Pseudomonas aeruginosa PA14_10700, Putative bacteriophytochrome

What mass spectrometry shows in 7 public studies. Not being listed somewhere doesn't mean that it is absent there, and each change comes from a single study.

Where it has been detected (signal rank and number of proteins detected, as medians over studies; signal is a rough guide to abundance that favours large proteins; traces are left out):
* pellicle biofilm | rank 670 of 1800 (1 study)
* cultured cells | rank 1200 of 2700 (5 studies, 690 to 1600)

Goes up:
* 6 h vs 1 h of growth, in Pseudomonas aeruginosa PA14 liquid cultures: 1.7-fold (n=4)
* 10 h vs 1 h of growth, in Pseudomonas aeruginosa PA14 liquid cultures: 2.2-fold (n=4)

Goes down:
* nutrient-replete growth vs 48 h nitrogen starvation, in Pseudomonas aeruginosa UCBPP-PA14 cells in MOPS minimal medium: 2.4-fold (n=4)